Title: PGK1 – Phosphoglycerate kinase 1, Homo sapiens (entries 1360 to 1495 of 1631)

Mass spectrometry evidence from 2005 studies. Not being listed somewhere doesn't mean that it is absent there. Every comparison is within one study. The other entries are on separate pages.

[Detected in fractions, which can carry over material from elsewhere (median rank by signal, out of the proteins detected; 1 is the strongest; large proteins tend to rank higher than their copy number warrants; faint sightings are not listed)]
• BEL-1 cells, cell surface; #440 of 2300 (1 study)
• REH cells, cell surface; #450 of 2300 (1 study)
• cerebral cortex, microvessels; #740 of 6100 (1 study)
• Jurkat cells, nucleus; #420 of 1900 (1 study)
• MCF7 cells, membrane and organelle fraction; #420 of 1800 (1 study)
• K562 cells, lysosomes; #600 of 3700 (1 study)
• MRC-5 cells, membranes; #440 of 1800 (2 studies, 170 to 710)
• K562 cells, mitochondria soluble fraction; #480 of 2200 (1 study)
• HCT116 cells, mitochondria; #540 of 2700 (1 study)
• virions (Zaire ebolavirus with Homo sapiens); #610 of 3300 (1 study)
• HEK293T cells, mitochondria; #570 of 2800 (2 studies, 400 to 740)
• A549 cells, early endosomes (Homo sapiens with Influenza A virus); #930 of 7400 (1 study)
• EBV B lymphoblastoid cells, cell surface; #570 of 2700 (1 study)
• pancreatic stellate cells, cell surface; #460 of 1800 (1 study)
• cerebral cortex, sarkosyl-insoluble fraction; #490 of 1800 (1 study)
• HEK293F cells, microsomes; #670 of 3500 (1 study)
• SUP-B15 cells, cell surface; #580 of 2300 (1 study)
• U2OS cells, microtubule-enriched residue; #650 of 2800 (1 study)
• myeloma plasma cells, cell surface; #550 of 2000 (1 study)
• fetal cortex cerebroids, insoluble extracellular matrix fraction; #620 of 2500 (1 study)
• RS4;11 cells, cell surface; #650 of 2600 (1 study)
• RPE1 cells, chromatin; #880 of 4600 (1 study)
• ARPE-19 cells, late endosomes; #710 of 2400 (1 study)
• HEK293 cells, polysome fractions 9-10; #840 of 2900 (1 study)
• HEK293F cells, nucleus; #1200 of 5100 (1 study)

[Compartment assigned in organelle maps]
• cytosol; U2OS cells, NCI-H1975 cells, Flp-In 293 cells, HFFF2 cells, HEK293 cells, SGBS adipocytes, SGBS preadipocytes, iNeurons, HaCaT cells, CFBE41o- cells, A549 cells
• cytoplasm; MRC-5 cells, fibroblasts

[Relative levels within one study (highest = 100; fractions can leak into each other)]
• haematopoietic and lymphoid cancer cell lines 100, skin cancer cell lines 69, kidney cancer cell lines 63, breast cancer cell lines 58, down to biliary tract cancer cell lines 21
• HCC1569 cells 100, SK-BR-3 cells 88, HCC70 cells 85, HCC1954 cells 82, down to HCC1937 cells 50
• HCC1143 cells 100, SUM149PT cells 87, HCC1419 cells 73, MCF7 cells 73, down to CAL-51 cells 45
• HT-29 cells 100, RKO cells 47, induced pluripotent stem cells 42
• TOM-1 cells cell surface 100, REH cells cell surface 81, BV-173 cells cell surface 79, SEM cells cell surface 72, down to KOPN-8 cells cell surface 15
• SIG-M5 cells 100, NB4 cells 98, U-937 cells 94, KG-1a cells 87, down to THP-1 cells 43
• P12-ICHIKAWA cells 100, TALL-104 cells 99, DND-41 cells 97, ALL-SIL cells 96, down to MHH-CALL-3 cells 34
• COR-L24 cells 100, TT cells 32, KYSE-270 cells 24, SU.86.86 cells 9
• AsPC-1 cells 100, Hs 766T cells 59, MIA PaCa-2 cells 57, PL45 cells 47
• Caco-2 cells membranes 100, SK-BR-3 cells membranes 40, PNT2 cells membranes 25
• fractions of trophectoderm stem cells: whole 100, extracellular vesicles 97, nanovesicles 10
• Jurkat cells 100, SK-N-AS cells 47, CAL-33 cells 43, HEK293T cells 33
• U2OS cells 100, RPE1 cells 64, HCT116 cells 58, HEK293T cells 49
• SNU-387 cells 100, PLC/PRF/5 cells 91, HuH-1 cells 57, SNU-182 cells 46, down to Huh7 cells 13
• NCI-H2030 cells 100, NCI-H1975 cells 94, SK-MEL-2 cells 88, BLM cells 71, down to LPS141 cells 36
• AsPC-1 cells 100, HPAC cells 69, MIA PaCa-2 cells 58, PANC-1 cells 38, down to SW1990 cells 34
• SNU-387 cells 100, PLC/PRF/5 cells 92, HuH-1 cells 58, SNU-182 cells 46, down to Huh7 cells 13
• GIN28 cells 100, GIN8 cells 52, GIN31 cells 48, astrocytes 40
• GIN28 cells membranes 100, GIN8 cells membranes 49, GIN31 cells membranes 35, astrocytes membranes 34
• red blood cells 100, reticulocytes 49, bone marrow reticulocytes 39
• fractions of neural stem cells: cytosol 100, whole 90, nucleus 32
• red blood cells 100, dermal interstitial fluid 26, blood plasma 4
• fractions of DiFi cells: extracellular vesicles 100, heavy extracellular vesicles 13
• fractions of HEK293T cells: whole 100, microsomes 78, REEP5-positive ER membrane vesicles 36

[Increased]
• PeS-9 (4 µM, 48 h) vs DMSO vehicle — human 22Rv1 prostate cancer cells — 2.1-fold (n=3)
• Entamoeba histolytica infection vs uninfected — 3D intestinal tissue model of human colon — 2.1-fold (n=3)
• activated platelet-rich plasma vs platelet-poor plasma — blood plasma fractions of elderly patients after depletion of abundant proteins — 22-fold (n=32)
• 7 days storage vs immediate processing, citrate tube — large extracellular vesicles isolated from blood plasma of healthy adults — 2.4-fold (n=3)
• end of surgery vs before surgery — serum of patients undergoing elective major surgery — 3.2-fold (n=20)
• anoxia vs 20% oxygen — cultured human bone marrow mesenchymal stem cells — 3.9-fold (n=3)
• ischemia vs 20% oxygen — cultured human bone marrow mesenchymal stem cells — 3.9-fold (n=3)
• triple-negative breast tumor vs matched adjacent non-tumor tissue — surgically resected breast tissue from patients with triple-negative breast cancer — 1.5-fold (n=9)
• 3D culture vs 2D culture — human C3A hepatocellular carcinoma cells — 2.3-fold (n=3)
• SARS-CoV-2 infection (24 h) vs mock — human Calu-3 cells — 2.9-fold (n=3)
• TWS119 (7 µmol/L) vs DMSO — chronically stimulated human primary CD8+ T cells expanded in culture — 1.5-fold (n=3)
• day 43 vs day 0 of differentiation — human cerebral organoids derived from stem cells — 1.7-fold (n=4)
• day 70 vs day 0 of differentiation — human cerebral organoids derived from stem cells — 2.3-fold (n=4)
• day 120 vs day 0 of differentiation — human cerebral organoids derived from stem cells — 2.5-fold (n=4)
• 0.1% blood spike-in vs no blood — cerebrospinal fluid from human donors — 4.4-fold (n=4)
• 1% blood spike-in vs no blood — cerebrospinal fluid from human donors — 12-fold (n=4)
• subarachnoid hemorrhage vs control — cerebrospinal fluid from human patients — 1.9-fold (n=4)
• differentiated cells vs stem cells — differentiated epithelial cells of human colon organoids grown in vitro vs stem cells of human colon organoids grown in vitro — 1.9-fold (n=3)
• cortical organoids (IDMA medium) vs undifferentiated iPSCs — 10-week cortical organoids differentiated from human induced pluripotent stem cells vs human induced pluripotent stem cells (UCLiOO017-A-1 line) — 2.1-fold (n=3)
• P2 + P5 peptides vs untreated — secreted proteins in serum-free culture supernatant of primary human dermal fibroblasts — 2.5-fold (n=3)
• embryoid body differentiation vs undifferentiated stem cells — embryoid bodies differentiated from human H9 embryonic stem cells vs human H9 embryonic stem cells — 1.4-fold (n=3)
• neoplastic parenchyma vs histologically healthy acinar parenchyma — microdissected parenchymal regions of pancreas from pancreatic ductal adenocarcinoma patients — 1.6-fold (n=9)
• hypoxia (1% O2, 1 week) vs normoxia (21% O2) — human HEK293 wild-type cells — 2-fold (n=3)
• chronic heat stress 39 °C for 1 day vs 37 °C, Hsp90β knockout — human HEK293T cells — 1.6-fold (n=3)
• TSPAN2 overexpression vs CD63 overexpression — extracellular vesicles from human HEK-293T cells — 1.8-fold (n=3)
• 5 µM tebufenpyrad (24 h) vs DMSO solvent control — culture medium of differentiated human HepaRG cells — 1.5-fold (n=3)
• 10 µM tebufenpyrad (24 h) vs DMSO solvent control — culture medium of differentiated human HepaRG cells — 2.1-fold (n=3)
• HNF4A DNA-binding domain deletion vs wild type, at day 9 — hepatic progenitor cells (day 9 of differentiation) derived from human embryonic stem cells — 2-fold (n=4)
• sodium butyrate plus IL-5 (5 days) vs undifferentiated — human HL-60 clone 15 cells — 1.5-fold (n=4)
• PHD2 and GSTP1 double knockout vs control — human HT29 colorectal cancer cells — 1.9-fold (n=3)
• ionizing radiation-induced senescence vs proliferating cells — human hTERT RPE-1 retinal pigment epithelial cells — 1.8-fold (n=4)
• 5 uM alpha-amanitin (24 h) vs DMSO control — secretome (conditioned medium) of human Huh-7 cells — 1.5-fold (n=2)
• hypoxia (24 h) vs normoxia, both vehicle control — human HUVEC-CS endothelial cells cultured in SILAC medium — 1.8-fold (n=3)
• Inflachromene (5 days) vs untreated — proliferative early-passage human IMR90 lung fibroblasts — 1.5-fold (n=3)
• 9 days of differentiation vs undifferentiated iPSCs — human iPSC-derived NGN2-induced glial-free excitatory neurons (igNeurons) differentiated from iPSCs — 1.6-fold (n=3)
• day 40 neurons vs undifferentiated iPSCs — human iPSC-derived NGN2-induced glial-free excitatory neurons (igNeurons) differentiated from iPSCs — 1.9-fold (n=3)
• day 7 of neuronal induction vs undifferentiated iPSCs — human iPSC-derived cells carrying doxycycline-inducible NGN2, cultured feeder-free — 1.6-fold (n=3)
• day 60 vs day 5 of maturation, wild type — human iPSC-derived cardiomyocytes — 3-fold (n=3)
• day 14 of neuronal differentiation vs undifferentiated iPSCs — human KOLF2.1J iPSCs differentiated into neurons in culture — 1.5-fold (n=5)
• day 4 of differentiation vs day 0 iPSCs — human Ff-I01 iPSCs differentiated into hepatocyte-like cells in 2D culture — 1.8-fold (n=2)
• ATP6V1E1 knockdown vs non-targeting control — lysosomes isolated by Lyso-IP from human K562 CRISPRi cells (total lysosomal extract) — 2.4-fold (n=3)
• differentiation day 1 (24 h) vs proliferating myoblasts (day -1) — immortalized human KM155C25 skeletal muscle satellite cells — 1.3-fold (n=3)
• differentiation day 3 (72 h) vs proliferating myoblasts (day -1) — immortalized human KM155C25 skeletal muscle satellite cells — 1.3-fold (n=3)
• differentiation day 4 (96 h) vs proliferating myoblasts (day -1) — immortalized human KM155C25 skeletal muscle satellite cells — 1.4-fold (n=3)
• 10 nM R1881 vs ethanol vehicle — human LNCaP cells grown in charcoal-stripped serum medium — 1.7-fold (n=3)
• day 15 of differentiation vs day 0, wild type — human LUHMES cells differentiated towards neurons in culture — 2.1-fold (n=3)
• CL1-5 cell line vs CL1-0 cell line — membrane proteins from human lung adenocarcinoma cell lines — 3.1-fold (n=3)
• palbociclib (7 days) vs DMSO, in serum-containing medium — human MDA-MB-231 breast cancer cells — 1.6-fold (n=2)
• palbociclib (7 days) vs DMSO, serum-free medium for the last 24 h — human MDA-MB-231 breast cancer cells — 1.6-fold (n=3)
• palbociclib (7 days) vs DMSO — serum-free culture medium of human MDA-MB-231 breast cancer cells — 1.6-fold (n=3)
• Melbourne Medium vs conventional DMEM, both in 2D culture — human MDA-MB-231 breast cancer cells — 2.7-fold (n=4)
• MDA-MB-231 triple-negative breast cancer cells vs non-tumorigenic MCF-10A cells — human MDA-MB-231 breast cancer cells vs human MCF-10A breast epithelial cells — 1.5-fold (n=9)
• radioresistant vs parental (radiosensitive) — human MDA-MB-231 triple-negative breast cancer cells — 2-fold (n=3)
• 3D neurosphere culture vs 2D monolayer culture — iPSC-derived neural stem cells from human donors — 2.2-fold (n=5)
• day 120 vs day 40 in hSYN1::dTomato+ neurons — hSYN1::dTomato-positive cells FACS-sorted from telencephalic organoids grown from human H9 dual reporter stem cells — 1.5-fold (n=3)
• pancreatic ductal adenocarcinoma vs normal — formalin-fixed paraffin-embedded pancreas tissue from people — 1.7-fold (n=9)
• PC3 prostate cancer cells vs benign RWPE-1 cells, both in MEM — human PC3 prostate cancer cells vs human RWPE-1 benign prostate epithelial cells — 2.7-fold (n=3)
• erythrocytes vs circulating reticulocytes — human erythrocytes isolated from peripheral blood vs human circulating reticulocytes isolated from peripheral blood — 1.8-fold (n=4)
• palbociclib 6 days vs 2 days — human RPE1 cells arrested in G1 with palbociclib — 1.4-fold (n=3)
• palbociclib alone (enlarged) vs palbociclib plus Torin1 for 6 days — human RPE1 cells arrested in G1 with palbociclib — 1.4-fold (n=3)
• formic acid vs water resuspension of the pellet — proteinase K-resistant amyloid-enriched pellet from human RT4 bladder cancer cells — 71-fold (n=3)
• 3D culture vs 2D culture — human SK-HEP-1 hepatocellular carcinoma cells — 2.7-fold (n=4)
• FB23-2 (8 µM, 24 h) vs DMSO — patient-derived SU-DIPGXIII diffuse midline glioma cells — 2-fold (n=3)
• hypoxia vs normoxia, both at pH 6.4 — human SW1222 colorectal cancer cells — 1.7-fold (n=3)
• semantic dementia vs non-demented controls — laser-microdissected grey matter of temporal cortex from human post-mortem brain — 1.5-fold (n=22)
• early-onset Alzheimer's disease vs age-matched cognitively unimpaired younger controls — post-mortem middle temporal lobe grey matter from human donors — 1.8-fold (n=11)
• Nutlin-3a (24 h) vs DMSO, in RFX7 knock-out cells — human U2OS osteosarcoma cells — 1.6-fold (n=10)
• reconditioning with whole blood vs decellularized — tissue-engineered human veins — 2.8-fold (n=15)
• osteoblastic vs osteolytic prostate cancer bone metastasis — decalcified lumbar vertebral cancellous bone from human cadavers — 1.4-fold (n=14)

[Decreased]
• 3D culture vs 2D adherent culture, control shGFP cells — human A673 Ewing sarcoma cells — 1.4-fold (n=3)
• osteogenic induction for 14 days vs growth medium (day 0), mock control cells — human ASC/TERT1 adipose-derived mesenchymal stem cells carrying an empty vector — 2.2-fold (n=3)
• osteogenic induction for 14 days vs growth medium (day 0), control shRNA cells — human ASC/TERT1 adipose-derived mesenchymal stem cells carrying a control shRNA vector — 2.7-fold (n=3)
• alpha variant SARS-CoV-2 (7 days) vs not infected — human Calu-3 lung adenocarcinoma cells — 1.3-fold (n=3)
• IMT1 (96 h) vs untreated — cultured human cancer cells — 1.6-fold (n=5)
• development group (neonates and infants) vs children and adults — brain microvessels isolated from post-mortem human cortex — 3.4-fold (n=10)
• 60 days of differentiation vs undifferentiated stem cells — human neocortex-derived neuroepithelial stem cell cultures — 1.5-fold (n=3)
• 90 days of differentiation vs undifferentiated stem cells — human neocortex-derived neuroepithelial stem cell cultures — 1.7-fold (n=3)
• cPDS vs untreated — human HEK293T cells — 1.5-fold (n=5)
• NDUFA8 knockout vs wild type — human HEK293T cells — 1.6-fold (n=3)
• MG132 (from 2 h after infection) vs no MG132, in vaccinia virus infection at 12 h — human HFFF-TERT fibroblasts — 1.5-fold (n=3)
• MERS-CoV infection (24 h) vs mock — human Huh7 hepatoma cells — 1.5-fold (n=3)
• day 5 vs day 0 of doxycycline-induced NGN3 differentiation — human NGN3-inducible iPSC-derived neurons (NGN3m line) differentiated in culture — 1.6-fold (n=3)
• day 5 vs day 3 of doxycycline-induced NGN3 differentiation — human NGN3-inducible iPSC-derived neurons (NGN3m line) differentiated in culture — 1.7-fold (n=3)
• day 7 of differentiation vs day 0 iPSCs — human Ff-I01 iPSCs differentiated into hepatocyte-like cells in 2D culture — 1.8-fold (n=3)
• day 9 of differentiation vs day 0 iPSCs — human Ff-I01 iPSCs differentiated into hepatocyte-like cells in 2D culture — 2-fold (n=3)